Title: Proteome of sham-operated mouse hippocampus (C57BL/6J males) [1-291 of 6712]

Hippocampi were taken from adult male C57BL/6J mice that served as sham-operated controls in a post-stroke depression study. In that study the model combined transient middle cerebral artery occlusion with three weeks of chronic restraint stress. Mice were perfused with saline before dissection, and the whole hippocampus was lysed and digested for label-free data-independent acquisition.

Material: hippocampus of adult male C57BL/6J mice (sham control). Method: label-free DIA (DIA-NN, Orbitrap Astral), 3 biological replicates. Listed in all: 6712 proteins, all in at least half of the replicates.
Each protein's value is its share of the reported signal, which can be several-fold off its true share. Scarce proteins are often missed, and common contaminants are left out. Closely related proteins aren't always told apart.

1. Tuba4a, Tubulin alpha-4A chain | 2.9%
2. Actg1, Actin, cytoplasmic 2 | 1.8%
3. Tubb4a, Tubulin beta-4A chain | 1.7%
4. Atp1b1, Sodium/potassium-transporting ATPase subunit beta-1 | 1.2%
5. Gapdh, Glyceraldehyde-3-phosphate dehydrogenase | 1.1%
6. H2bc7/H2bc14/H2bc3/…, Histone H2B type 1-F/J/L | 1.1%
7. Eno2, Gamma-enolase | 0.9%
8. Mbp, Myelin basic protein | 0.88%
9. Tuba1a, Tubulin alpha-1A chain | 0.83%
10. Calm3, Calmodulin-3 | 0.78%
11. Atp1a3, Sodium/potassium-transporting ATPase subunit alpha-3 | 0.76%
12. H2ac21, Histone H2A type 2-B | 0.73%
13. Dpysl2, Dihydropyrimidinase-related protein 2 | 0.63%
14. Thy1, Thy-1 membrane glycoprotein | 0.62%
15. Ckb, Creatine kinase B-type | 0.59%
16. Atp5f1b, ATP synthase F(1) complex catalytic subunit beta, mitochondrial | 0.59%
17. H4c1, Histone H4 | 0.55%
18. Plp1, Myelin proteolipid protein | 0.53%
19. Atp5f1a, ATP synthase F(1) complex subunit alpha, mitochondrial | 0.53%
20. Ywhaz, 14-3-3 protein zeta/delta | 0.51%
21. Mdh1, Malate dehydrogenase, cytoplasmic | 0.51%
22. Tubb2a, Tubulin beta-2A chain | 0.48%
23. Aldoa, Fructose-bisphosphate aldolase A | 0.48%
24. Ppia, Peptidyl-prolyl cis-trans isomerase A | 0.45%
25. Pkm, Pyruvate kinase PKM | 0.44%
26. Mdh2, Malate dehydrogenase, mitochondrial | 0.44%
27. Hspa8, Heat shock cognate 71 kDa protein | 0.41%
28. Camk2a, Calcium/calmodulin-dependent protein kinase type II subunit alpha | 0.4%
29. Ywhae, 14-3-3 protein epsilon | 0.38%
30. Cfl1, Cofilin-1 | 0.36%
31. Gnb1, Guanine nucleotide-binding protein G(I)/G(S)/G(T) subunit beta-1 | 0.34%
32. Slc25a4, ADP/ATP translocase 1 | 0.33%
33. Pgk1, Phosphoglycerate kinase 1 | 0.33%
34. Rpl8, Large ribosomal subunit protein uL2 | 0.32%
35. Cnp, 2',3'-cyclic-nucleotide 3'-phosphodiesterase | 0.32%
36. Gnao1, Guanine nucleotide-binding protein G(o) subunit alpha | 0.31%
37. Syn1, Synapsin-1 | 0.3%
38. Eef1a2, Elongation factor 1-alpha 2 | 0.3%
39. Pebp1, Phosphatidylethanolamine-binding protein 1 | 0.29%
40. Aco2, Aconitate hydratase, mitochondrial | 0.28%
41. Mtco2, Cytochrome c oxidase subunit 2 | 0.28%
42. Syn2, Synapsin-2 | 0.27%
43. Tubb5, Tubulin beta-5 chain | 0.27%
44. Got2, Aspartate aminotransferase, mitochondrial | 0.26%
45. Hsp90ab1, Heat shock protein HSP 90-beta | 0.26%
46. Tpi1, Triosephosphate isomerase | 0.26%
47. Tubb4b, Tubulin beta-4B chain | 0.26%
48. Atp6v1a, V-type proton ATPase catalytic subunit A | 0.25%
49. Vdac1, Non-selective voltage-gated ion channel VDAC1 | 0.25%
50. Nme1, Nucleoside diphosphate kinase A | 0.25%
51. Ywhag, 14-3-3 protein gamma | 0.25%
52. Alb, Albumin | 0.24%
53. Slc25a3, Solute carrier family 25 member 3 | 0.24%
54. Eno1, Alpha-enolase | 0.24%
55. Ubb/Ubc/Rps27a/…, Polyubiquitin-B | 0.24%
56. Arf2, ADP-ribosylation factor 2 | 0.23%
57. H2ac4/H2ac6/H2ac7/…, Histone H2A type 1-B | 0.23%
58. Nsf, Vesicle-fusing ATPase | 0.23%
59. Stxbp1, Syntaxin-binding protein 1 | 0.23%
60. Tubb3, Tubulin beta-3 chain | 0.23%
61. Got1, Aspartate aminotransferase, cytoplasmic | 0.23%
62. Cox4i1, Cytochrome c oxidase subunit 4 isoform 1, mitochondrial | 0.23%
63. Sod1, Superoxide dismutase [Cu-Zn] | 0.22%
64. Dync1h1, Cytoplasmic dynein 1 heavy chain 1 | 0.22%
65. Ppp3ca, Protein phosphatase 3 catalytic subunit alpha | 0.22%
66. Snca, Alpha-synuclein | 0.22%
67. Slc1a2, Excitatory amino acid transporter 2 | 0.21%
68. Syt1, Synaptotagmin-1 | 0.21%
69. Slc25a5, ADP/ATP translocase 2 | 0.21%
70. Ca2, Carbonic anhydrase 2 | 0.2%
71. Prdx5, Peroxiredoxin-5, mitochondrial | 0.2%
72. Dnm1, Dynamin-1 | 0.2%
73. Rab3a, Ras-related protein Rab-3A | 0.2%
74. Cltc, Clathrin heavy chain 1 | 0.2%
75. Uchl1, Ubiquitin carboxyl-terminal hydrolase isozyme L1 | 0.2%
76. Sh3gl2, Endophilin-A1 | 0.2%
77. Idh3a, Isocitrate dehydrogenase [NAD] subunit alpha, mitochondrial | 0.2%
78. Eef1a1, Elongation factor 1-alpha 1 | 0.2%
79. Hpca, Neuron-specific calcium-binding protein hippocalcin | 0.19%
80. Trap1, Heat shock protein 75 kDa, mitochondrial | 0.18%
81. Ckmt1, Creatine kinase U-type, mitochondrial | 0.18%
82. Abcb6, ATP-binding cassette sub-family B member 6 | 0.18%
83. Gpm6a, Neuronal membrane glycoprotein M6-a | 0.18%
84. Mapt, Microtubule-associated protein tau | 0.18%
85. Nefm, Neurofilament medium polypeptide | 0.17%
86. Ldhb, L-lactate dehydrogenase B chain | 0.17%
87. Ldha, L-lactate dehydrogenase A chain | 0.17%
88. Fkbp1a, Peptidyl-prolyl cis-trans isomerase FKBP1A | 0.17%
89. Hint1, Adenosine 5'-monophosphoramidase HINT1 | 0.17%
90. Gdi1, Rab GDP dissociation inhibitor alpha | 0.17%
91. Pgam1, Phosphoglycerate mutase 1 | 0.17%
92. Cs, Citrate synthase, mitochondrial | 0.16%
93. Atp6v1b2, V-type proton ATPase subunit B, brain isoform | 0.16%
94. Hk1, Hexokinase-1 | 0.16%
95. Atp5po, ATP synthase peripheral stalk subunit OSCP, mitochondrial | 0.16%
96. Slc1a3, Excitatory amino acid transporter 1 | 0.16%
97. Vdac2, Non-selective voltage-gated ion channel VDAC2 | 0.15%
98. Septin11, Septin-11 | 0.15%
99. H3-5/H3c1/H3c2/…, Histone H3.3C | 0.15%
100. Atp5f1d, ATP synthase F(1) complex subunit delta, mitochondrial | 0.15%
101. Glul, Glutamine synthetase | 0.15%
102. Snap25, Synaptosomal-associated protein 25 | 0.15%
103. Dlat, Dihydrolipoyllysine-residue acetyltransferase component of pyruvate dehydrogenase complex, mitochondrial | 0.15%
104. Calb1, Calbindin | 0.15%
105. Snap91, Clathrin coat assembly protein AP180 | 0.14%
106. Pfn1, Profilin-1 | 0.14%
107. Prdx2, Peroxiredoxin-2 | 0.14%
108. Tppp, Tubulin polymerization-promoting protein | 0.14%
109. Tubb6, Tubulin beta-6 chain | 0.14%
110. Ywhab, 14-3-3 protein beta/alpha | 0.14%
111. Hspe1, 10 kDa heat shock protein, mitochondrial | 0.14%
112. Nptn, Neuroplastin | 0.14%
113. Hspd1, 60 kDa heat shock protein, mitochondrial | 0.13%
114. Calr, Calreticulin | 0.13%
115. Atp1a1, Sodium/potassium-transporting ATPase subunit alpha-1 | 0.13%
116. Uqcrc2, Cytochrome b-c1 complex subunit 2, mitochondrial | 0.13%
117. Sod2, Superoxide dismutase [Mn], mitochondrial | 0.13%
118. Dynll2, Dynein light chain 2, cytoplasmic | 0.13%
119. Camk2b, Calcium/calmodulin-dependent protein kinase type II subunit beta | 0.13%
120. Psd3, PH and SEC7 domain-containing protein 3 | 0.13%
121. Ap2b1, AP-2 complex subunit beta | 0.13%
122. Aldoc, Fructose-bisphosphate aldolase C | 0.13%
123. Sptan1, Spectrin alpha chain, non-erythrocytic 1 | 0.13%
124. Ndrg2, Protein NDRG2 | 0.13%
125. Atp5f1c, ATP synthase F(1) complex subunit gamma, mitochondrial | 0.13%
126. Rac1, Ras-related C3 botulinum toxin substrate 1 | 0.13%
127. Arhgdia, Rho GDP-dissociation inhibitor 1 | 0.12%
128. Sncb, Beta-synuclein | 0.12%
129. Map1a, Microtubule-associated protein 1A | 0.12%
130. Slc17a7, Vesicular glutamate transporter 1 | 0.12%
131. Ncam1, Neural cell adhesion molecule 1 | 0.12%
132. Sfn, 14-3-3 protein sigma | 0.12%
133. Gstm1, Glutathione S-transferase Mu 1 | 0.12%
134. Pfn2, Profilin-2 | 0.12%
135. Tubb2b, Tubulin beta-2B chain | 0.12%
136. Vamp2, Vesicle-associated membrane protein 2 | 0.12%
137. Hnrnpa2b1, Heterogeneous nuclear ribonucleoproteins A2/B1 | 0.12%
138. Cntn1, Contactin-1 | 0.12%
139. Nop53, Ribosome biogenesis protein NOP53 | 0.12%
140. Uqcrc1, Cytochrome b-c1 complex subunit 1, mitochondrial | 0.12%
141. Atp6v0c, V-type proton ATPase 16 kDa proteolipid subunit c | 0.12%
142. Actr2, Actin-related protein 2 | 0.12%
143. Glud1, Glutamate dehydrogenase 1, mitochondrial | 0.12%
144. Rtn1, Reticulon-1 | 0.11%
145. Atp6v0a1, V-type proton ATPase 116 kDa subunit a 1 | 0.11%
146. Sptbn1, Spectrin beta chain, non-erythrocytic 1 | 0.11%
147. Ppp3r1, Calcineurin subunit B type 1 | 0.11%
148. Prdx1, Peroxiredoxin-1 | 0.11%
149. Ndufa4, Cytochrome c oxidase subunit NDUFA4 | 0.11%
150. Arf5, ADP-ribosylation factor 5 | 0.11%
151. Gstp1, Glutathione S-transferase P 1 | 0.11%
152. Prmt1, Protein arginine N-methyltransferase 1 | 0.11%
153. Nefl, Neurofilament light polypeptide | 0.11%
154. Map2, Microtubule-associated protein 2 | 0.11%
155. Dlst, Dihydrolipoyllysine-residue succinyltransferase component of 2-oxoglutarate dehydrogenase complex, mitochondrial | 0.11%
156. Rap1b, Ras-related protein Rap-1b | 0.11%
157. Amph, Amphiphysin | 0.11%
158. Crym, Ketimine reductase mu-crystallin | 0.11%
159. Actg2, Actin, gamma-enteric smooth muscle | 0.1%
160. Cox5a, Cytochrome c oxidase subunit 5A, mitochondrial | 0.1%
161. Crmp1, Dihydropyrimidinase-related protein 1 | 0.1%
162. Hsp90aa1, Heat shock protein HSP 90-alpha | 0.1%
163. Gpi, Glucose-6-phosphate isomerase | 0.1%
164. Cox6c, Cytochrome c oxidase subunit 6C | 0.1%
165. Ndufs1, NADH-ubiquinone oxidoreductase 75 kDa subunit, mitochondrial | 0.1%
166. Syp, Synaptophysin | 0.1%
167. Tagln3, Transgelin-3 | 0.1%
168. Pygb, Glycogen phosphorylase, brain form | 0.1%
169. Dld, Dihydrolipoyl dehydrogenase, mitochondrial | 0.1%
170. Atp5mf, ATP synthase F(0) complex subunit f, mitochondrial | 0.1%
171. Arpc4, Actin-related protein 2/3 complex subunit 4 | 0.099%
172. Map2k1, Dual specificity mitogen-activated protein kinase kinase 1 | 0.099%
173. Ube2n, Ubiquitin-conjugating enzyme E2 N | 0.098%
174. Septin7, Septin-7 | 0.098%
175. Pdxp, Chronophin | 0.098%
176. Ppp2r1a, Serine/threonine-protein phosphatase 2A 65 kDa regulatory subunit A alpha isoform | 0.098%
177. Bcan, Brevican core protein | 0.098%
178. Ywhah, 14-3-3 protein eta | 0.097%
179. Pacsin1, Protein kinase C and casein kinase substrate in neurons protein 1 | 0.097%
180. Prdx6, Peroxiredoxin-6 | 0.097%
181. Hnrnpk, Heterogeneous nuclear ribonucleoprotein K | 0.097%
182. Phb1, Prohibitin 1 | 0.096%
183. Gfap, Glial fibrillary acidic protein | 0.095%
184. Atp1a2, Sodium/potassium-transporting ATPase subunit alpha-2 | 0.095%
185. Pdhb, Pyruvate dehydrogenase E1 component subunit beta, mitochondrial | 0.095%
186. Pura, Transcriptional activator protein Pur-alpha | 0.094%
187. Dlg4, Disks large homolog 4 | 0.094%
188. Cox5b, Cytochrome c oxidase subunit 5B, mitochondrial | 0.092%
189. Atp5pd, ATP synthase peripheral stalk subunit d, mitochondrial | 0.091%
190. Atp6v1e1, V-type proton ATPase subunit E 1 | 0.091%
191. Pdha1, Pyruvate dehydrogenase E1 component subunit alpha, somatic form, mitochondrial | 0.09%
192. Slc25a22, Mitochondrial glutamate carrier 1 | 0.09%
193. Ina, Alpha-internexin | 0.09%
194. Cyc1, Cytochrome c1, heme protein, mitochondrial | 0.089%
195. Idh3b, Isocitrate dehydrogenase | 0.089%
196. Slc25a12, Electrogenic aspartate/glutamate antiporter SLC25A12, mitochondrial | 0.088%
197. Syngr3, Synaptogyrin-3 | 0.088%
198. Atp1b2, Sodium/potassium-transporting ATPase subunit beta-2 | 0.088%
199. Capza2, F-actin-capping protein subunit alpha-2 | 0.088%
200. Vdac3, Non-selective voltage-gated ion channel VDAC3 | 0.087%
201. Atp5pb, ATP synthase peripheral stalk subunit b, mitochondrial | 0.087%
202. Map6, Microtubule-associated protein 6 | 0.087%
203. Phb2, Prohibitin-2 | 0.086%
204. Mag, Myelin-associated glycoprotein | 0.085%
205. Rab33b, Ras-related protein Rab-33B | 0.085%
206. Vsnl1, Visinin-like protein 1 | 0.085%
207. Stx1b, Syntaxin-1B | 0.084%
208. Cct8, T-complex protein 1 subunit theta | 0.084%
209. Add3, Gamma-adducin | 0.084%
210. Cisd1, CDGSH iron-sulfur domain-containing protein 1 | 0.083%
211. Hnrnpa3, Heterogeneous nuclear ribonucleoprotein A3 | 0.083%
212. Sdhb, Succinate dehydrogenase [ubiquinone] iron-sulfur subunit, mitochondrial | 0.083%
213. Tpm1, Tropomyosin alpha-1 chain | 0.082%
214. Basp1, Brain acid soluble protein 1 | 0.082%
215. Idh3g, Isocitrate dehydrogenase [NAD] subunit gamma 1, mitochondrial | 0.082%
216. Tnr, Tenascin-R | 0.082%
217. Cycs, Cytochrome c, somatic | 0.081%
218. Abat, 4-aminobutyrate aminotransferase, mitochondrial | 0.08%
219. Atp6v0d1, V-type proton ATPase subunit d 1 | 0.08%
220. Hspa5, Endoplasmic reticulum chaperone BiP | 0.08%
221. Add2, Beta-adducin | 0.079%
222. Afg2a, ATPase family gene 2 protein homolog A | 0.078%
223. Ywhaq, 14-3-3 protein theta | 0.077%
224. Ndufs3, NADH dehydrogenase [ubiquinone] iron-sulfur protein 3, mitochondrial | 0.077%
225. Mapk1, Mitogen-activated protein kinase 1 | 0.077%
226. Acot7, Cytosolic acyl coenzyme A thioester hydrolase | 0.077%
227. Fth1, Ferritin heavy chain | 0.077%
228. Gstm5, Glutathione S-transferase Mu 5 | 0.077%
229. Canx, Calnexin | 0.076%
230. Atp2b2, Plasma membrane calcium-transporting ATPase 2 | 0.075%
231. Syncrip, Heterogeneous nuclear ribonucleoprotein Q | 0.075%
232. Lsamp, Limbic system-associated membrane protein | 0.075%
233. Gnaq, Guanine nucleotide-binding protein G(q) subunit alpha | 0.074%
234. Suclg1, Succinate--CoA ligase [ADP/GDP-forming] subunit alpha, mitochondrial | 0.074%
235. Ube2v2, Ubiquitin-conjugating enzyme E2 variant 2 | 0.074%
236. Rab14, Ras-related protein Rab-14 | 0.074%
237. Uqcrfs1, Cytochrome b-c1 complex subunit Rieske, mitochondrial | 0.074%
238. Septin3, Neuronal-specific septin-3 | 0.074%
239. Ap2a2, AP-2 complex subunit alpha-2 | 0.073%
240. Ncdn, Neurochondrin | 0.073%
241. Wdr1, WD repeat-containing protein 1 | 0.073%
242. Napb, Beta-soluble NSF attachment protein | 0.073%
243. Uba1, Ubiquitin-like modifier-activating enzyme 1 | 0.072%
244. Coro1a, Coronin-1A | 0.072%
245. Qdpr, Dihydropteridine reductase | 0.071%
246. Atp2b1, Plasma membrane calcium-transporting ATPase 1 | 0.071%
247. Rtn4, Reticulon-4 | 0.071%
248. Cttn, Src substrate cortactin | 0.071%
249. Cnrip1, CB1 cannabinoid receptor-interacting protein 1 | 0.07%
250. Uqcrq, Cytochrome b-c1 complex subunit 8 | 0.07%
251. Ank2, Ankyrin-2 | 0.07%
252. Hspa9, Stress-70 protein, mitochondrial | 0.069%
253. Ndufb10, NADH dehydrogenase [ubiquinone] 1 beta subcomplex subunit 10 | 0.069%
254. Immt, MICOS complex subunit Mic60 | 0.069%
255. Ndufa13, NADH dehydrogenase [ubiquinone] 1 alpha subcomplex subunit 13 | 0.068%
256. Nipsnap1, Protein NipSnap homolog 1 | 0.068%
257. Msn, Moesin | 0.068%
258. Idh1, Isocitrate dehydrogenase [NADP] cytoplasmic | 0.068%
259. Dpysl3, Dihydropyrimidinase-related protein 3 | 0.068%
260. Ap2a1, AP-2 complex subunit alpha-1 | 0.067%
261. Rtn3, Reticulon-3 | 0.067%
262. Necap1, Adaptin ear-binding coat-associated protein 1 | 0.067%
263. Glo1, Lactoylglutathione lyase | 0.067%
264. Atp5mg, ATP synthase F(0) complex subunit g, mitochondrial | 0.066%
265. Nme2, Nucleoside diphosphate kinase B | 0.066%
266. Phf24, PHD finger protein 24 | 0.066%
267. Oxct1, Succinyl-CoA:3-ketoacid coenzyme A transferase 1, mitochondrial | 0.065%
268. Ndufv2, NADH dehydrogenase [ubiquinone] flavoprotein 2, mitochondrial | 0.065%
269. Rab39b, Ras-related protein Rab-39B | 0.065%
270. Ppp2ca, Serine/threonine-protein phosphatase 2A catalytic subunit alpha isoform | 0.064%
271. Uqcr10, Cytochrome b-c1 complex subunit 9 | 0.064%
272. Napg, Gamma-soluble NSF attachment protein | 0.064%
273. Gda, Guanine deaminase | 0.064%
274. Sucla2, Succinate--CoA ligase [ADP-forming] subunit beta, mitochondrial | 0.063%
275. Sptbn2, Spectrin beta chain | 0.063%
276. Rab5a, Ras-related protein Rab-5A | 0.062%
277. Sfxn3, Sideroflexin-3 | 0.062%
278. Hspa4, Heat shock 70 kDa protein 4 | 0.062%
279. Cplx1, Complexin-1 | 0.061%
280. Otub1, Ubiquitin thioesterase OTUB1 | 0.061%
281. Arpc2, Actin-related protein 2/3 complex subunit 2 | 0.061%
282. Opcml, Ig-like domain-containing protein | 0.061%
283. Rps18, Small ribosomal subunit protein uS13 | 0.061%
284. Sh3bgrl3, SH3 domain-binding glutamic acid-rich-like protein 3 | 0.061%
285. Nfasc, Neurofascin | 0.06%
286. Map1b, Microtubule-associated protein 1B | 0.06%
287. Rhoa, Transforming protein RhoA | 0.06%
288. Rab7a, Ras-related protein Rab-7a | 0.06%
289. Cpne6, Copine-6 | 0.06%
290. Gls, Glutaminase kidney isoform, mitochondrial | 0.06%
291. Rab3c, Ras-related protein Rab-3C | 0.06%

The most abundant proteins are those expected of brain tissue: tubulins and actin, the neuronal Na+/K+-ATPase alpha-3 subunit, gamma-enolase, CaMKII alpha, synapsins, and myelin proteins such as myelin basic protein, proteolipid protein and CNPase. Beta- and alpha-globin still rank near the top despite saline perfusion, so some residual blood remains in the tissue.